MCM7 (DNA replication licensing factor MCM7), Bos taurus [Q3ZBH9]

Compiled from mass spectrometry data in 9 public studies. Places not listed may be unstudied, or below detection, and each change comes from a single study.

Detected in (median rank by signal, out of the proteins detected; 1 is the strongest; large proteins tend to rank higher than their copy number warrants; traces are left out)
• MDBK cells	#310 of 3100 (1 study)
• MDBK cells (Bos taurus with Caprine alphaherpesvirus 1)	#340 of 3100 (1 study)
• blastocyst	#530 of 2200 (2 studies, 520 to 530)
• peripheral blood lymphocytes	#690 of 1900 (1 study)
• myoblasts	#1100 of 4800 (1 study)
• embryo	#840 of 1700 (1 study)
• rumen epithelium	#1200 of 3000 (1 study)
• 4-6 cell embryo	#1100 of 1600 (1 study)
• granulosa cells	#1900 of 4100 (1 study)
• testis	#2400 of 4400 (1 study)

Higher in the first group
• blastocyst vs 8-12 cell stage [pools of 4 in vivo-developed embryos from Holstein donor cows]: 6.6x (n=4)
• pokeweed mitogen (48 h) vs unstimulated, in BNP immune deviant cows [peripheral blood lymphocytes of cows whose calves had bovine neonatal pancytopenia (immune deviant phenotype)]: 4.4x (n=2)

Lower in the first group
• conventional differentiation medium vs undifferentiated myoblasts in myoblast medium [primary bovine myoblast lines derived from skeletal muscle and expanded in culture]: 2.7x (n=2)